pdb1 – Pyruvate dehydrogenase E1 component subunit beta, mitochondrial, Schizosaccharomyces pombe

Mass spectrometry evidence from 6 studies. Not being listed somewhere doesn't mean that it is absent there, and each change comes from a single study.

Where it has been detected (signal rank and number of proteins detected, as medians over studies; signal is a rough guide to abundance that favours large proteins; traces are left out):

- cultured cells  no. 340 of 1800 (4 studies, 180 to 440)

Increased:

- phosphate-free medium for 24 h vs before starvation, in Schizosaccharomyces pombe whole-cell lysates: 1.3×
- phosphate starvation for 12 h vs phosphate-replete medium, in culture medium of Schizosaccharomyces pombe cells grown in defined synthetic medium for 12 h: 2.1× (n=3)